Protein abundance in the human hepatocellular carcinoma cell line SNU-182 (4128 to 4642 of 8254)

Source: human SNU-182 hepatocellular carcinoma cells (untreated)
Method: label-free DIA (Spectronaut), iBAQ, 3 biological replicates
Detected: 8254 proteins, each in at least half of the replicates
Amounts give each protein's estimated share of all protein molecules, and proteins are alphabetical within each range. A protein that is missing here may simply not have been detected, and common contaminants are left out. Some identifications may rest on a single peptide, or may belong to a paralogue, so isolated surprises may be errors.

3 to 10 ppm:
gene name	protein
ABAT	4-aminobutyrate aminotransferase, mitochondrial
ACAP2	Arf-GAP with coiled-coil, ANK repeat and PH domain-containing protein 2
ACSF3	Malonate--CoA ligase ACSF3, mitochondrial
ACYP1	Acylphosphatase-1
ADGRL2	Adhesion G protein-coupled receptor L2
AGFG2	Arf-GAP domain and FG repeat-containing protein 2
AGO1	Protein argonaute-1
AGPAT3	1-acyl-sn-glycerol-3-phosphate acyltransferase gamma
AHR	Aryl hydrocarbon receptor
AKAP8	A-kinase anchor protein 8
AKAP9	A-kinase anchor protein 9
AKT3	RAC-gamma serine/threonine-protein kinase
ALG11	GDP-Man:Man(3)GlcNAc(2)-PP-Dol alpha-1,2-mannosyltransferase
AMMECR1	Nuclear protein AMMECR1
ANAPC1	Anaphase-promoting complex subunit 1
ANKFY1	Rabankyrin-5
ANKMY2	Ankyrin repeat and MYND domain-containing protein 2
ANKZF1	tRNA endonuclease ANKZF1
AP4S1	AP-4 complex subunit sigma-1
APLP2	Amyloid beta precursor like protein 2
APOBEC3C	DNA dC->dU-editing enzyme APOBEC-3C
APTX	Aprataxin
ARFGEF1	Brefeldin A-inhibited guanine nucleotide-exchange protein 1
ARHGAP17	Rho GTPase-activating protein 17
ARHGAP29	Rho GTPase-activating protein 29
ARHGEF12	Rho guanine nucleotide exchange factor 12
ARHGEF40	Rho guanine nucleotide exchange factor 40
ARID1A	AT-rich interactive domain-containing protein 1A
ARID1B	AT-rich interactive domain-containing protein 1B
ARID3B	AT-rich interactive domain-containing protein 3B
ARID4A	AT-rich interactive domain-containing protein 4A
ARIH1	E3 ubiquitin-protein ligase ARIH1
ARL2BP	ADP-ribosylation factor-like protein 2-binding protein
ARMCX2	Armadillo repeat-containing X-linked protein 2
AS3MT	Arsenite methyltransferase
ASCC2	Activating signal cointegrator 1 complex subunit 2
ASF1B	Histone chaperone ASF1B
ASL	Argininosuccinate lyase
ASMTL	Probable bifunctional dTTP/UTP pyrophosphatase/methyltransferase protein
ATE1	Arginyl-tRNA--protein transferase 1
ATP11A	Phospholipid-transporting ATPase IH
ATP11B	Phospholipid-transporting ATPase IF
ATP2B4	Plasma membrane calcium-transporting ATPase 4
ATRIP	ATR-interacting protein
ATRX	Transcriptional regulator ATRX
ATXN3	Ataxin-3
AURKA	Aurora kinase A
B4GALT4	Beta-1,4-galactosyltransferase 4
BBS1	BBSome complex member BBS1
BCL10	B-cell lymphoma/leukemia 10
BCL2L12	Bcl-2-like protein 12
BCL7A	B-cell CLL/lymphoma 7 protein family member A
BCS1L	Mitochondrial chaperone BCS1
BIN3	Bridging integrator 3
BIRC6	Dual E2 ubiquitin-conjugating enzyme/E3 ubiquitin-protein ligase BIRC6
BLOC1S2	Biogenesis of lysosome-related organelles complex 1 subunit 2
BRCC3	Lys-63-specific deubiquitinase BRCC36
C17orf75	Protein Njmu-R1
C19orf25	UPF0449 protein C19orf25
C1orf50	Uncharacterized protein C1orf50
C1QTNF3	Complement C1q tumor necrosis factor-related protein 3
C3	Complement C3
C5orf22	UPF0489 protein C5orf22
C8orf82	UPF0598 protein C8orf82
CAAP1	Caspase activity and apoptosis inhibitor 1
CAMLG	Guided entry of tail-anchored proteins factor CAMLG
CASTOR2	Cytosolic arginine sensor for mTORC1 subunit 2
CBR4	3-oxoacyl-[acyl-carrier-protein] reductase
CCDC106	Coiled-coil domain-containing protein 106
CCDC51	Mitochondrial potassium channel
CCDC97	Coiled-coil domain-containing protein 97
CCNT1	Cyclin-T1
CCNYL1	Cyclin-Y-like protein 1
CD46	Membrane cofactor protein
CDH11	Cadherin-11
CDK18	Cyclin-dependent kinase 18
CDYL	Chromodomain Y-like protein
CHEK1	Serine/threonine-protein kinase Chk1
CHST14	Carbohydrate sulfotransferase 14
CLIP1	CAP-Gly domain-containing linker protein 1
CLIP2	CAP-Gly domain-containing linker protein 2
CNPY4	Protein canopy homolog 4
COA1	Cytochrome c oxidase assembly factor 1 homolog
COG2	Conserved oligomeric Golgi complex subunit 2
COIL	Coilin
COMMD1	COMM domain-containing protein 1
COMMD8	COMM domain-containing protein 8
COPZ2	Coatomer subunit zeta-2
CRBN	Protein cereblon
CRTC1	CREB-regulated transcription coactivator 1
CRTC2	CREB-regulated transcription coactivator 2
CRYL1	Lambda-crystallin homolog
CTIF	CBP80/20-dependent translation initiation factor
CTSH	Pro-cathepsin H
CXXC5	CXXC-type zinc finger protein 5
CYB561D2	Transmembrane reductase CYB561D2
CYBC1	Cytochrome b-245 chaperone 1
CYP1B1	Cytochrome P450 1B1
CYP20A1	Cytochrome P450 20A1
DACH1	Dachshund homolog 1
DAGLB	Diacylglycerol lipase-beta
DDX43	Probable ATP-dependent RNA helicase DDX43
DDX49	Probable ATP-dependent RNA helicase DDX49
DDX59	Probable ATP-dependent RNA helicase DDX59
DERL2	Derlin-2
DGLUCY	D-glutamate cyclase, mitochondrial
DHODH	Dihydroorotate dehydrogenase (quinone), mitochondrial
DHX29	ATP-dependent RNA helicase DHX29
DHX33	ATP-dependent RNA helicase DHX33
DIAPH3	Protein diaphanous homolog 3
DNAJB12	DnaJ homolog subfamily B member 12
DNAJC21	DnaJ homolog subfamily C member 21
DPCD	Protein DPCD
DSN1	Kinetochore-associated protein DSN1 homolog
DUS2	tRNA-dihydrouridine(20) synthase [NAD(P)+]-like
DVL3	Segment polarity protein dishevelled homolog DVL-3
DYNLT1	Dynein light chain Tctex-type 1
EARS2	Nondiscriminating glutamyl-tRNA synthetase EARS2, mitochondrial
EED	Polycomb protein EED
EFHD1	EF-hand domain-containing protein D1
EFL1	Elongation factor-like GTPase 1
EGFR	Epidermal growth factor receptor
EHHADH	Peroxisomal bifunctional enzyme
ELMO2	Engulfment and cell motility protein 2
ELOA	Elongin-A
ELP4	Elongator complex protein 4
EMC10	ER membrane protein complex subunit 10
EPB41L3	Band 4.1-like protein 3
EPB41L5	Band 4.1-like protein 5
ERC1	ELKS/Rab6-interacting/CAST family member 1
ERCC2	General transcription and DNA repair factor IIH helicase subunit XPD
ERCC3	General transcription and DNA repair factor IIH helicase/translocase subunit XPB
ERCC6L	DNA excision repair protein ERCC-6-like
ERLIN1	Erlin-1
ESF1	ESF1 homolog
ESPN	Espin
EXOC6B	Exocyst complex component 6B
FAIM	Fas apoptotic inhibitory molecule 1
FAM120B	Constitutive coactivator of peroxisome proliferator-activated receptor gamma
FAM169A	Soluble lamin-associated protein of 75 kDa
FAM241B	Protein FAM241B
FAR1	Fatty acyl-CoA reductase 1
FBXO3	F-box only protein 3
FCF1	rRNA-processing protein FCF1 homolog
FERMT1	Fermitin family homolog 1
FKBP15	FK506-binding protein 15
FLRT3	Leucine-rich repeat transmembrane protein FLRT3
FMR1	Fragile X messenger ribonucleoprotein 1
FNDC3A	Fibronectin type-III domain-containing protein 3A
FOXK2	Forkhead box protein K2
FRMD6	FERM domain-containing protein 6
FXN	Frataxin, mitochondrial
GALNT10	Polypeptide N-acetylgalactosaminyltransferase 10
GALNT7	N-acetylgalactosaminyltransferase 7
GAP43	Neuromodulin
GCC2	GRIP and coiled-coil domain-containing protein 2
GDAP2	Ganglioside-induced differentiation-associated protein 2
GEMIN7	Gem-associated protein 7
GEMIN8	Gem-associated protein 8
GET1	Guided entry of tail-anchored proteins factor 1
GFER	FAD-linked sulfhydryl oxidase ALR
GGA2	ADP-ribosylation factor-binding protein GGA2
GGCX	Vitamin K-dependent gamma-carboxylase
GID4	Glucose-induced degradation protein 4 homolog
GLTP	Glycolipid transfer protein
GMNN	Geminin
GNL3L	Guanine nucleotide-binding protein-like 3-like protein
GOLGA4	Golgin subfamily A member 4
GOLM2	Protein GOLM2
GOLPH3L	Golgi phosphoprotein 3-like
GPD1L	Glycerol-3-phosphate dehydrogenase 1-like protein
GPN3	GPN-loop GTPase 3
GREM1	Gremlin-1
GRN	Progranulin
GTF2A2	Transcription initiation factor IIA subunit 2
GTF2H3	General transcription factor IIH subunit 3
GTF3C1	General transcription factor 3C polypeptide 1
GTF3C4	General transcription factor 3C polypeptide 4
GUF1	Translation factor GUF1, mitochondrial
GUSB	Beta-glucuronidase
HAUS8	HAUS augmin-like complex subunit 8
HDAC3	Histone deacetylase 3
HGFAC	Hepatocyte growth factor activator serine protease
HID1	Protein HID1
HIP1	Huntingtin-interacting protein 1
HMGN2	Non-histone chromosomal protein HMG-17
HOOK1	Protein Hook homolog 1
HPS6	BLOC-2 complex member HPS6
HSP90AA4P	Putative heat shock protein HSP 90-alpha A4
HSP90AB2P	Putative heat shock protein HSP 90-beta 2
HTATSF1	17S U2 SnRNP complex component HTATSF1
HUWE1	E3 ubiquitin-protein ligase HUWE1
IFT74	Intraflagellar transport protein 74 homolog
IGFBP5	Insulin-like growth factor-binding protein 5
IMPA2	Inositol monophosphatase 2
INIP	SOSS complex subunit C
INPP1	Inositol polyphosphate 1-phosphatase
INTS13	Integrator complex subunit 13
INTS3	Integrator complex subunit 3
IQGAP2	Ras GTPase-activating-like protein IQGAP2
IQSEC1	IQ motif and SEC7 domain-containing protein 1
IRAK1	Interleukin-1 receptor-associated kinase 1
ITCH	E3 ubiquitin-protein ligase Itchy homolog
ITFG1	T-cell immunomodulatory protein
ITGA1	Integrin alpha-1
ITGA3	Integrin alpha-3
ITGA6	Integrin alpha-6
ITGB5	Integrin beta-5
ITPRID2	Protein ITPRID2
JUN	Transcription factor Jun
JUND	Transcription factor JunD
KANK2	KN motif and ankyrin repeat domain-containing protein 2
KATNB1	Katanin p80 WD40 repeat-containing subunit B1
KCTD15	BTB/POZ domain-containing protein KCTD15
KDM8	Bifunctional peptidase and arginyl-hydroxylase JMJD5
KIF11	Kinesin-like protein KIF11
KIF22	Kinesin-like protein KIF22
KIF3A	Kinesin-like protein KIF3A
KIF3B	Kinesin-like protein KIF3B
KLC3	Kinesin light chain 3
KPNA5	Importin subunit alpha-6
LAGE3	EKC/KEOPS complex subunit LAGE3
LAMA5	Laminin subunit alpha-5
LAMC2	Laminin subunit gamma-2
LBH	Protein LBH
LDB1	LIM domain-binding protein 1
LDLR	Low-density lipoprotein receptor
LOXL1	Lysyl oxidase homolog 1
LPGAT1	Acyl-CoA:lysophosphatidylglycerol acyltransferase 1
LPIN2	Phosphatidate phosphatase LPIN2
LYSMD1	LysM and putative peptidoglycan-binding domain-containing protein 1
MAGEA1	Melanoma-associated antigen 1
MAGED4	Melanoma-associated antigen D4
MALT1	Mucosa-associated lymphoid tissue lymphoma translocation protein 1
MAN1A2	Mannosyl-oligosaccharide 1,2-alpha-mannosidase IB
MAN1B1	Endoplasmic reticulum mannosyl-oligosaccharide 1,2-alpha-mannosidase
MAN2C1	Alpha-mannosidase 2C1
MAP2K7	Dual specificity mitogen-activated protein kinase kinase 7
MAP3K7	Mitogen-activated protein kinase kinase kinase 7
MAP7	Ensconsin
MBD2	Methyl-CpG-binding domain protein 2
MCAT	Malonyl-CoA-acyl carrier protein transacylase, mitochondrial
MDC1	Mediator of DNA damage checkpoint protein 1
MECR	Enoyl-[acyl-carrier-protein] reductase, mitochondrial
MED18	Mediator of RNA polymerase II transcription subunit 18
MED4	Mediator of RNA polymerase II transcription subunit 4
MFGE8	Lactadherin
MGST1	Microsomal glutathione S-transferase 1
MIA3	Transport and Golgi organization protein 1 homolog
MID1	E3 ubiquitin-protein ligase Midline-1
MIOS	GATOR2 complex protein MIOS
MLH1	DNA mismatch repair protein Mlh1
MLST8	Target of rapamycin complex subunit LST8
MNAT1	CDK-activating kinase assembly factor MAT1
MND1	Meiotic nuclear division protein 1 homolog
MPHOSPH8	M-phase phosphoprotein 8
MPP2	MAGUK p55 subfamily member 2
MRPL10	Large ribosomal subunit protein uL10m
MRPL35	Large ribosomal subunit protein bL35m
MRPL52	Large ribosomal subunit protein mL52
MRPS18C	Small ribosomal subunit protein bS18m
MRTFB	Myocardin-related transcription factor B
MSH3	DNA mismatch repair protein Msh3
MSRB3	Methionine-R-sulfoxide reductase B3
MT-ND3	NADH-ubiquinone oxidoreductase chain 3
MTG1	Mitochondrial ribosome-associated GTPase 1
MTM1	Myotubularin
MTMR1	Phosphatidylinositol-3-phosphate phosphatase MTMR1
MTMR2	Phosphatidylinositol-3,5-bisphosphate 3-phosphatase MTMR2
MTPAP	Poly(A) RNA polymerase, mitochondrial
MVK	Mevalonate kinase
MYO1E	Unconventional myosin-Ie
NADK	NAD kinase
NAV1	Neuron navigator 1
NBAS	NBAS subunit of NRZ tethering complex
NCDN	Neurochondrin
NCK2	Cytoplasmic protein NCK2
NCS1	Neuronal calcium sensor 1
NDUFAF7	Protein arginine methyltransferase NDUFAF7, mitochondrial
NDUFB7	NADH dehydrogenase [ubiquinone] 1 beta subcomplex subunit 7
NFIX	Nuclear factor 1 X-type
NFYB	Nuclear transcription factor Y subunit beta
NGLY1	Peptide-N(4)-(N-acetyl-beta-glucosaminyl)asparagine amidase
NIPBL	Nipped-B-like protein
NOL11	Nucleolar protein 11
NOL4L	Nucleolar protein 4-like
NR2F6	Nuclear receptor subfamily 2 group F member 6
NRM	Nurim
NRP2	Neuropilin-2
NSL1	Kinetochore-associated protein NSL1 homolog
NT5DC1	5'-nucleotidase domain-containing protein 1
NUB1	NEDD8 ultimate buster 1
NUF2	Kinetochore protein Nuf2
NVL	Nuclear valosin-containing protein-like
OBSL1	Obscurin-like protein 1
OGFRL1	Opioid growth factor receptor-like protein 1
OPTN	Optineurin
ORC2	Origin recognition complex subunit 2
ORC5	Origin recognition complex subunit 5
ORC6	Origin recognition complex subunit 6
OS9	Protein OS-9
OSBPL3	Oxysterol-binding protein-related protein 3
OSGEPL1	tRNA N6-adenosine threonylcarbamoyltransferase, mitochondrial
OTUD4	OTU domain-containing protein 4
OVCA2	Esterase OVCA2
OXSM	3-oxoacyl-[acyl-carrier-protein] synthase, mitochondrial
PACC1	Proton-activated chloride channel
PALS1	Protein PALS1
PARS2	Probable proline--tRNA ligase, mitochondrial
PBLD	Phenazine biosynthesis-like domain-containing protein
PBRM1	Protein polybromo-1
PBX2	Pre-B-cell leukemia transcription factor 2
PCBP3	Poly(rC)-binding protein 3
PCLAF	PCNA-associated factor
PDK1	[Pyruvate dehydrogenase (acetyl-transferring)] kinase isozyme 1, mitochondrial
PDLIM2	PDZ and LIM domain protein 2
PDRG1	p53 and DNA damage-regulated protein 1
PDZD11	PDZ domain-containing protein 11
PFKFB2	6-phosphofructo-2-kinase/fructose-2,6-bisphosphatase 2
PGK2	Phosphoglycerate kinase 2
PHC2	Polyhomeotic-like protein 2
PHKA2	Phosphorylase b kinase regulatory subunit alpha, liver isoform
PHLDA2	Pleckstrin homology-like domain family A member 2
PIK3C2A	Phosphatidylinositol 4-phosphate 3-kinase C2 domain-containing subunit alpha
PIK3R4	Phosphoinositide 3-kinase regulatory subunit 4
PLEKHF2	Pleckstrin homology domain-containing family F member 2
PLEKHG3	Pleckstrin homology domain-containing family G member 3
PLSCR3	Phospholipid scramblase 3
PLXNB2	Plexin-B2
PNKP	Bifunctional polynucleotide phosphatase/kinase
PNPLA4	Patatin-like phospholipase domain-containing protein 4
PNPLA6	Patatin-like phospholipase domain-containing protein 6
POLR1B	DNA-directed RNA polymerase I subunit RPA2
POLR2D	DNA-directed RNA polymerase II subunit RPB4
PPOX	Protoporphyrinogen oxidase
PPP2CA	Serine/threonine-protein phosphatase 2A catalytic subunit alpha isoform
PPP2R5A	Serine/threonine-protein phosphatase 2A 56 kDa regulatory subunit alpha isoform
PPP4R3A	Serine/threonine-protein phosphatase 4 regulatory subunit 3A
PRCC	Proline-rich protein PRCC
PRIM1	DNA primase small subunit
PRKACB	cAMP-dependent protein kinase catalytic subunit beta
PRPH	Peripherin
PRRC2B	Protein PRRC2B
PRSS8	Prostasin
PTBP2	Polypyrimidine tract-binding protein 2
PTDSS1	Phosphatidylserine synthase 1
PTGR2	Prostaglandin reductase 2
PTK7	Inactive tyrosine-protein kinase 7
PTPN9	Tyrosine-protein phosphatase non-receptor type 9
PTPRM	Receptor-type tyrosine-protein phosphatase mu
RAB29	Ras-related protein Rab-7L1
RAB2B	Ras-related protein Rab-2B
RAB3B	Ras-related protein Rab-3B
RAD1	Cell cycle checkpoint protein RAD1
RASSF2	Ras association domain-containing protein 2
RBM19	Probable RNA-binding protein 19
RBM6	RNA-binding protein 6
RCE1	CAAX prenyl protease 2
RCOR3	REST corepressor 3
RELCH	RAB11-binding protein RELCH
RELL1	RELT-like protein 1
RETSAT	All-trans-retinol 13,14-reductase
RGS19	Regulator of G-protein signaling 19
RHOT2	Mitochondrial Rho GTPase 2
RIN1	Ras and Rab interactor 1
RIOK3	Serine/threonine-protein kinase RIO3
RMI2	RecQ-mediated genome instability protein 2
RNASET2	Ribonuclease T2
RND3	Rho-related GTP-binding protein RhoE
RNF25	E3 ubiquitin-protein ligase RNF25
RNGTT	mRNA-capping enzyme
RPAP1	RNA polymerase II-associated protein 1
RPRD2	Regulation of nuclear pre-mRNA domain-containing protein 2
RPS6KA1	Ribosomal protein S6 kinase alpha-1
RPTOR	Regulatory-associated protein of mTOR
RPUSD2	Pseudouridylate synthase RPUSD2
RRAGC	Ras-related GTP-binding protein C
RRM2B	Ribonucleoside-diphosphate reductase subunit M2 B
SAMD4B	Protein Smaug homolog 2
SCAF4	SR-related and CTD-associated factor 4
SCFD2	Sec1 family domain-containing protein 2
SCML2	Sex comb on midleg-like protein 2
SCPEP1	Retinoid-inducible serine carboxypeptidase
SCRN3	Secernin-3
SDE2	Splicing regulator SDE2
SERF2	Small EDRK-rich factor 2
SFSWAP	Splicing factor, suppressor of white-apricot homolog
SH3PXD2A	SH3 and PX domain-containing protein 2A
SIRT5	NAD-dependent protein deacylase sirtuin-5, mitochondrial
SKP2	S-phase kinase-associated protein 2
SLC12A4	Solute carrier family 12 member 4
SLC12A7	Solute carrier family 12 member 7
SLC25A46	Mitochondrial outer membrane protein SLC25A46
SLC33A1	Acetyl-coenzyme A transporter 1
SLC38A10	Solute carrier family 38 member 10
SLC39A10	Zinc transporter ZIP10
SLC4A2	Anion exchange protein 2
SLC5A6	Sodium-dependent multivitamin transporter
SLC67A1	Solute carrier family 67 member A1
SLC7A1	High affinity cationic amino acid transporter 1
SLITRK6	SLIT and NTRK-like protein 6
SMARCD2	SWI/SNF-related matrix-associated actin-dependent regulator of chromatin subfamily D member 2
SMIM12	Small integral membrane protein 12
SMYD3	Histone-lysine N-methyltransferase SMYD3
SNX15	Sorting nexin-15
SNX30	Sorting nexin-30
SNX8	Sorting nexin-8
SORBS3	Vinexin
SOX9	Transcription factor SOX-9
SPATS2	Spermatogenesis-associated serine-rich protein 2
SPDL1	Protein Spindly
SPINT1	Kunitz-type protease inhibitor 1
SPNS1	Protein spinster homolog 1
SPRY4	Protein sprouty homolog 4
SPTBN2	Spectrin beta chain, non-erythrocytic 2
SRSF4	Serine/arginine-rich splicing factor 4
SS18	Protein SSXT
SSH3	Protein phosphatase Slingshot homolog 3
STAM2	Signal transducing adapter molecule 2
STARD10	START domain-containing protein 10
STARD7	StAR-related lipid transfer protein 7, mitochondrial
STEAP3	Metalloreductase STEAP3
STK25	Serine/threonine-protein kinase 25
STX10	Syntaxin-10
SUGP1	SURP and G-patch domain-containing protein 1
SUMF1	Formylglycine-generating enzyme
SUN2	SUN domain-containing protein 2
SURF1	Surfeit locus protein 1
SVIP	Small VCP/p97-interacting protein
TAB2	TGF-beta-activated kinase 1 and MAP3K7-binding protein 2
TACC1	Transforming acidic coiled-coil-containing protein 1
TACC3	Transforming acidic coiled-coil-containing protein 3
TAOK1	Serine/threonine-protein kinase TAO1
TBC1D10A	TBC1 domain family member 10A
TBC1D23	TBC1 domain family member 23
TBC1D24	TBC1 domain family member 24
TBC1D4	TBC1 domain family member 4
TBK1	Serine/threonine-protein kinase TBK1
TBPL1	TATA box-binding protein-like 1
TCAF1	TRPM8 channel-associated factor 1
TCF25	Ribosome quality control complex subunit TCF25
TMEM123	Porimin
TMEM14C	Transmembrane protein 14C
TMEM223	Transmembrane protein 223
TMEM237	Transmembrane protein 237
TMLHE	Trimethyllysine dioxygenase, mitochondrial
TMX4	Thioredoxin-related transmembrane protein 4
TNC	Tenascin
TOE1	Target of EGR1 protein 1
TOP3A	DNA topoisomerase 3-alpha
TOR1B	Torsin-1B
TOR4A	Torsin-4A
TP53BP2	Apoptosis-stimulating of p53 protein 2
TP53I11	Tumor protein p53-inducible protein 11
TPRN	Taperin
TRAM1	Translocating chain-associated membrane protein 1
TRAPPC6A	Trafficking protein particle complex subunit 6A
TRIM5	Tripartite motif-containing protein 5
TRIM56	E3 ubiquitin-protein ligase TRIM56
TRIM65	E3 ubiquitin-protein ligase TRIM65
TRIP4	Activating signal cointegrator 1
TRMT10A	tRNA methyltransferase 10 homolog A
TRMT11	tRNA (guanine(10)-N(2))-methyltransferase TRMT11
TRMT5	tRNA (guanine(37)-N(1))-methyltransferase
TSC22D2	TSC22 domain family protein 2
TSC22D4	TSC22 domain family protein 4
TSPAN13	Tetraspanin-13
TSPAN3	Tetraspanin-3
TSR2	Pre-rRNA-processing protein TSR2 homolog
TTC4	Tetratricopeptide repeat protein 4
TXNIP	Thioredoxin-interacting protein
UBAP1	Ubiquitin-associated protein 1
UBASH3B	Ubiquitin-associated and SH3 domain-containing protein B
UBE2B	Ubiquitin-conjugating enzyme E2 B
UBE2D3	Ubiquitin-conjugating enzyme E2 D3
UBE2F	NEDD8-conjugating enzyme UBE2F
UBIAD1	UbiA prenyltransferase domain-containing protein 1
UBTD1	Ubiquitin domain-containing protein 1
UEVLD	Ubiquitin-conjugating enzyme E2 variant 3
UPP1	Uridine phosphorylase 1
UQCC1	Ubiquinol-cytochrome c reductase complex assembly factor 1
USP4	Ubiquitin carboxyl-terminal hydrolase 4
USP8	Ubiquitin carboxyl-terminal hydrolase 8
UTP20	Small subunit processome component 20 homolog
UTP6	U3 small nucleolar RNA-associated protein 6 homolog
VAC14	Protein VAC14 homolog
VCPIP1	Deubiquitinating protein VCPIP1
VPS26C	Vacuolar protein sorting-associated protein 26C
VPS39	Vam6/Vps39-like protein
VPS41	Vacuolar protein sorting-associated protein 41 homolog
VPS53	Vacuolar protein sorting-associated protein 53 homolog
VPS72	Vacuolar protein sorting-associated protein 72 homolog
VWA8	von Willebrand factor A domain-containing protein 8
WASF1	Actin-binding protein WASF1
WASHC2A	WASH complex subunit 2A
WASHC4	WASH complex subunit 4
WDHD1	WD repeat and HMG-box DNA-binding protein 1
WDR45	WD repeat domain phosphoinositide-interacting protein 4
WDR48	WD repeat-containing protein 48
WDR54	WD repeat-containing protein 54
WDR75	WD repeat-containing protein 75
WNK1	Serine/threonine-protein kinase WNK1
XPC	DNA repair protein complementing XP-C cells
XRN1	5'-3' exoribonuclease 1
YTHDC2	3'-5' RNA helicase YTHDC2
ZBTB10	Zinc finger and BTB domain-containing protein 10
ZC3H18	Zinc finger CCCH domain-containing protein 18
ZC3H4	Zinc finger CCCH domain-containing protein 4
ZC3H7B	Zinc finger CCCH domain-containing protein 7B
ZDHHC5	Palmitoyltransferase ZDHHC5
ZFAND1	AN1-type zinc finger protein 1
ZGPAT	Zinc finger CCCH-type with G patch domain-containing protein
ZHX2	Zinc fingers and homeoboxes protein 2
ZMAT2	Zinc finger matrin-type protein 2
ZNF830	Zinc finger protein 830